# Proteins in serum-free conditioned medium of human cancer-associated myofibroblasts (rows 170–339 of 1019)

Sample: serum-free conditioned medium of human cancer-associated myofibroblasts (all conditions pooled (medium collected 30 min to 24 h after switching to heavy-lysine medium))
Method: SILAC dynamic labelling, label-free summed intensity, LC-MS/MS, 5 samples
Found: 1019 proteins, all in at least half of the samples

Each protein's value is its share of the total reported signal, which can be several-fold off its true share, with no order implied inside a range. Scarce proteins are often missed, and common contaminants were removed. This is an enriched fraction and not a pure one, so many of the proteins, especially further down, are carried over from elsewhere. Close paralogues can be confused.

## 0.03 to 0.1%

| Gene | Name | Usual location |
| --- | --- | --- |
| ACOT7 | Cytosolic acyl coenzyme A thioester hydrolase | cytoplasm and cytosol |
| AIMP1 | Aminoacyl tRNA synthase complex-interacting multifunctional protein 1 | nucleus and cytoplasm |
| AK1 | Adenylate kinase isoenzyme 1 | cytoplasm |
| AKR1B1 | Aldo-keto reductase family 1 member B1 | cytoplasm |
| AP2M1 | AP-2 complex subunit mu | cell membrane and membrane |
| APP | Amyloid-beta precursor protein | cell membrane and membrane |
| ARCN1 | Coatomer subunit delta | cytoplasm and Golgi |
| ARPC2 | Actin-related protein 2/3 complex subunit 2 | cytoplasm and cytoskeleton |
| ARPC3 | Actin-related protein 2/3 complex subunit 3 | cytoplasm and cytoskeleton |
| ARPC4 | Actin-related protein 2/3 complex subunit 4 | cytoplasm and cytoskeleton |
| ATOX1 | Copper transport protein ATOX1 |  |
| ATP6V1B2 | V-type proton ATPase subunit B, brain isoform | apical cell membrane and melanosome |
| BAG3 | BAG family molecular chaperone regulator 3 | nucleus and cytoplasm |
| BASP1 | Brain acid soluble protein 1 | cell membrane and cell projection |
| C1R | Complement C1r subcomponent | secreted and cell surface |
| C1S | Complement C1s subcomponent | secreted and cell surface |
| CALU | Calumenin | endoplasmic reticulum and Golgi |
| CAMK2D | Calcium/calmodulin-dependent protein kinase type II subunit delta | cell membrane and sarcolemma |
| CAPZA1 | F-actin-capping protein subunit alpha-1 | cytoplasm and cytoskeleton |
| CAST | Calpastatin |  |
| CCT2 | T-complex protein 1 subunit beta | cytoplasm |
| CCT3 | T-complex protein 1 subunit gamma | cytoplasm |
| CCT4 | T-complex protein 1 subunit delta | cytoplasm and melanosome |
| CCT6A | T-complex protein 1 subunit zeta | cytoplasm |
| CCT7 | T-complex protein 1 subunit eta | cytoplasm |
| CCT8 | T-complex protein 1 subunit theta | cytoplasm and cytoskeleton |
| CDC37 | Hsp90 co-chaperone Cdc37 | cytoplasm |
| CFL2 | Cofilin-2 | nucleus and cytoplasm |
| CHI3L1 | Chitinase-3-like protein 1 | secreted and extracellular space |
| CLIC1 | Chloride intracellular channel protein 1 | nucleus and cytoplasm |
| CLTA | Clathrin light chain A | cytoplasmic vesicle membrane and membrane |
| CLU | Clusterin | secreted and cytoplasm |
| CNN1 | Calponin-1 |  |
| CNN2 | Calponin-2 |  |
| CNN3 | Calponin-3 |  |
| COL12A1 | Collagen alpha-1(XII) chain | secreted and extracellular space |
| COPB1 | Coatomer subunit beta | cytoplasm and Golgi |
| COPB2 | Coatomer subunit beta' | cytoplasm and cytosol |
| CORO1B | Coronin-1B | cytoplasm and cytoskeleton |
| CST3 | Cystatin-C | secreted |
| CSTB | Cystatin-B | cytoplasm and nucleus |
| CTHRC1 | Collagen triple helix repeat-containing protein 1 | secreted and extracellular space |
| DAB2 | Disabled homolog 2 | cytoplasm and cytoplasmic vesicle |
| DBN1 | Drebrin | cytoplasm and cell projection |
| DBNL | Drebrin-like protein | cytoplasm and cytoskeleton |
| DCTN1 | Dynactin subunit 1 | cytoplasm and cytoskeleton |
| DPYSL3 | Dihydropyrimidinase-related protein 3 | cytoplasm and cell projection |
| DYNC1I2 | Cytoplasmic dynein 1 intermediate chain 2 | cytoplasm and cytoskeleton |
| EIF2S3/EIF2S3B | Eukaryotic translation initiation factor 2 subunit 3 | cytoplasm and cytosol |
| EIF3A | Eukaryotic translation initiation factor 3 subunit A | cytoplasm |
| EIF4A1 | Eukaryotic initiation factor 4A-I | cytoplasm and perinuclear region |
| EIF4B | Eukaryotic translation initiation factor 4B |  |
| ERP29 | Endoplasmic reticulum resident protein 29 | endoplasmic reticulum and melanosome |
| EZR | Ezrin | apical cell membrane and cell projection |
| FASN | Fatty acid synthase | cytoplasm and melanosome |
| FHL1 | Four and a half LIM domains protein 1 | cytoplasm and nucleus |
| FKBP3 | Peptidyl-prolyl cis-trans isomerase FKBP3 | nucleus |
| FST | Follistatin | secreted and nucleus |
| HARS1 | Histidine--tRNA ligase, cytoplasmic | cytoplasm |
| HDGF | Hepatoma-derived growth factor | nucleus and cytoplasm |
| HDLBP | Vigilin | cytoplasm and nucleus |
| HEBP1 | Heme-binding protein 1 | cytoplasm |
| HNRNPA0 | Heterogeneous nuclear ribonucleoprotein A0 | nucleus |
| HNRNPA3 | Heterogeneous nuclear ribonucleoprotein A3 | nucleus |
| HNRNPL | Heterogeneous nuclear ribonucleoprotein L | nucleus and nucleoplasm |
| HSPA1B/HSPA1A | Heat shock 70 kDa protein 1B | cytoplasm and cytoskeleton |
| HSPA4 | Heat shock 70 kDa protein 4 | cytoplasm |
| HSPH1 | Heat shock protein 105 kDa | cytoplasm |
| IARS1 | Isoleucine--tRNA ligase, cytoplasmic | cytoplasm and cytosol |
| IGFBP3 | Insulin-like growth factor-binding protein 3 | secreted and nucleus |
| IGFBP4 | Insulin-like growth factor-binding protein 4 | secreted |
| IGFBP6 | Insulin-like growth factor-binding protein 6 | secreted |
| INHBA | Inhibin beta A chain | secreted |
| KARS1 | Lysine--tRNA ligase | cytoplasm and cytosol |
| KIF5B | Kinesin-1 heavy chain | cytoplasm and cytoskeleton |
| LAMA4 | Laminin subunit alpha-4 | secreted and extracellular space |
| LAMB1 | Laminin subunit beta-1 | secreted and extracellular space |
| LMO7 | LIM domain only protein 7 |  |
| LRRC59 | Leucine-rich repeat-containing protein 59 | microsome membrane and endoplasmic reticulum |
| LSM12 | Protein LSM12 | cytoplasm |
| LTBP1 | Latent-transforming growth factor beta-binding protein 1 | secreted and extracellular space |
| LTBP2 | Latent-transforming growth factor beta-binding protein 2 | secreted and extracellular space |
| MAP1A | Microtubule-associated protein 1A | cytoplasm and cytoskeleton |
| MMP14 | Matrix metalloproteinase-14 | cell membrane and melanosome |
| MYL1/MYL3 | Myosin light chain 1/3, skeletal muscle isoform |  |
| MYLK | Myosin light chain kinase, smooth muscle | cytoplasm and cell projection |
| NIBAN2 | Protein Niban 2 | cytoplasm and cytosol |
| P4HA1 | Prolyl 4-hydroxylase subunit alpha-1 | endoplasmic reticulum |
| PA2G4 | Proliferation-associated protein 2G4 | cytoplasm and nucleus |
| PABPC1/PABPC3 | Polyadenylate-binding protein 1 | cytoplasm and stress granule |
| PAFAH1B1 | Platelet-activating factor acetylhydrolase IB subunit beta | cytoplasm and cytoskeleton |
| PARK7 | Parkinson disease protein 7 | cell membrane and cytoplasm |
| PCBP1 | Poly(rC)-binding protein 1 | nucleus and cytoplasm |
| PDAP1 | 28 kDa heat- and acid-stable phosphoprotein |  |
| PDIA6 | Protein disulfide-isomerase A6 | endoplasmic reticulum and cell membrane |
| PDLIM4 | PDZ and LIM domain protein 4 | cytoplasm and cytoskeleton |
| PDLIM7 | PDZ and LIM domain protein 7 | cytoplasm and cytoskeleton |
| PEA15 | Astrocytic phosphoprotein PEA-15 | cytoplasm |
| PFKP | ATP-dependent 6-phosphofructokinase, platelet type | cytoplasm |
| PLIN3 | Perilipin-3 | lipid droplet and endosome membrane |
| PLOD1 | Procollagen-lysine,2-oxoglutarate 5-dioxygenase 1 | rough endoplasmic reticulum membrane |
| PLS3 | Plastin-3 | cytoplasm |
| POSTN | Periostin | Golgi and secreted |
| PPA1 | Inorganic pyrophosphatase | cytoplasm |
| PRDX2 | Peroxiredoxin-2 | cytoplasm |
| PRDX4 | Peroxiredoxin-4 | cytoplasm and endoplasmic reticulum |
| PRKCSH | Glucosidase 2 subunit beta | endoplasmic reticulum |
| PRSS23 | Serine protease 23 | secreted |
| PSMA6 | Proteasome subunit alpha type-6 | cytoplasm and nucleus |
| PSMC2 | 26S proteasome regulatory subunit 7 | cytoplasm |
| PSMD2 | 26S proteasome non-ATPase regulatory subunit 2 |  |
| PSMD4 | 26S proteasome non-ATPase regulatory subunit 4 |  |
| PXDN | Peroxidasin homolog | secreted and extracellular space |
| RAB7A | Ras-related protein Rab-7a | cytoplasmic vesicle and phagosome membrane |
| RACK1 | Small ribosomal subunit protein RACK1 | cell membrane and cytoplasm |
| RAD23B | UV excision repair protein RAD23 homolog B | nucleus and cytoplasm |
| RDX | Radixin | cell membrane and cytoplasm |
| RNH1 | Ribonuclease inhibitor | cytoplasm and nucleus |
| RPL12 | Large ribosomal subunit protein uL11 | cytoplasm |
| RPL23A | Large ribosomal subunit protein uL23 | cytoplasm and nucleus |
| RPL24 | Large ribosomal subunit protein eL24 | cytoplasm |
| RPL4 | Large ribosomal subunit protein uL4 | cytoplasm |
| RPL5 | Large ribosomal subunit protein uL18 | cytoplasm and nucleus |
| RPL6 | Large ribosomal subunit protein eL6 | cytoplasm and cytosol |
| RPL7A | Large ribosomal subunit protein eL8 | cytoplasm |
| RPS12 | Small ribosomal subunit protein eS12 | cytoplasm and nucleus |
| RPS19 | Small ribosomal subunit protein eS19 | cytoplasm and nucleus |
| RPS2 | Small ribosomal subunit protein uS5 | cytoplasm and nucleus |
| RPS20 | Small ribosomal subunit protein uS10 | cytoplasm |
| RPS3 | Small ribosomal subunit protein uS3 | cytoplasm and nucleus |
| RPS3A | Small ribosomal subunit protein eS1 | cytoplasm and nucleus |
| RTCB | RNA-splicing ligase RtcB homolog | nucleus and cytoplasm |
| SARS1 | Serine--tRNA ligase, cytoplasmic | cytoplasm and nucleus |
| SDF4 | 45 kDa calcium-binding protein | Golgi and cytoplasm |
| SEPTIN9 | Septin-9 | cytoplasm and cytoskeleton |
| SERBP1 | SERPINE1 mRNA-binding protein 1 | cytoplasm and nucleus |
| SFPQ | Splicing factor, proline- and glutamine-rich | nucleus and cytoplasm |
| ST13/ST13P5/ST13P4 | Hsc70-interacting protein | cytoplasm |
| SYNCRIP | Heterogeneous nuclear ribonucleoprotein Q | cytoplasm and microsome |
| TARS1 | Threonine--tRNA ligase 1, cytoplasmic | cytoplasm |
| TBCA | Tubulin-specific chaperone A | cytoplasm and cytoskeleton |
| THBS2 | Thrombospondin-2 |  |
| TUBB3 | Tubulin beta-3 chain | cytoplasm and cytoskeleton |
| TUBB6 | Tubulin beta-6 chain | cytoplasm and cytoskeleton |
| TXN | Thioredoxin | nucleus and cytoplasm |
| TXNL1 | Thioredoxin-like protein 1 | cytoplasm and nucleus |
| TXNRD1 | Thioredoxin reductase 1, cytoplasmic | cytoplasm and nucleus |
| USP14 | Ubiquitin carboxyl-terminal hydrolase 14 | cytoplasm and cell membrane |
| VDAC1 | Non-selective voltage-gated ion channel VDAC1 | mitochondrion and cell membrane |
| XRCC6 | X-ray repair cross-complementing protein 6 | nucleus and chromosome |
| YARS1 | Tyrosine--tRNA ligase, cytoplasmic | cytoplasm and nucleus |

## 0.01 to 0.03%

| Gene name | Name | Usual location |
| --- | --- | --- |
| AP2B1 | AP-2 complex subunit beta | cell membrane and membrane |
| ARPC1A | Actin-related protein 2/3 complex subunit 1A | cytoplasm and cytoskeleton |
| ATP6V1A | V-type proton ATPase catalytic subunit A | cytoplasm and cytosol |
| CBX3 | Chromobox protein homolog 3 | nucleus |
| DDX1 | ATP-dependent RNA helicase DDX1 | nucleus and cytoplasm |
| HINT1 | Adenosine 5'-monophosphoramidase HINT1 | cytoplasm and nucleus |
| HSPB6 | Heat shock protein beta-6 | cytoplasm and nucleus |
| MARCKS | Myristoylated alanine-rich C-kinase substrate | cell membrane and cytoplasm |
| NQO1 | NAD(P)H dehydrogenase [quinone] 1 | cytoplasm and cytosol |
| NUCB2 | Nucleobindin-2 | Golgi and membrane |
| PSAP | Prosaposin | lysosome and secreted |
| PSME1 | Proteasome activator complex subunit 1 |  |
| PTGES3 | Prostaglandin E synthase 3 | cytoplasm |
| RPL28 | Large ribosomal subunit protein eL28 | cytoplasm |
| RPS10 | Small ribosomal subunit protein eS10 | cytoplasm and nucleus |
| RPS7 | Small ribosomal subunit protein eS7 | cytoplasm and cytoskeleton |
| SET/SETSIP | Protein SET | cytoplasm and cytosol |
| UBAP2L | Ubiquitin-associated protein 2-like | nucleus and chromosome |
| WARS1 | Tryptophan--tRNA ligase, cytoplasmic | cytoplasm |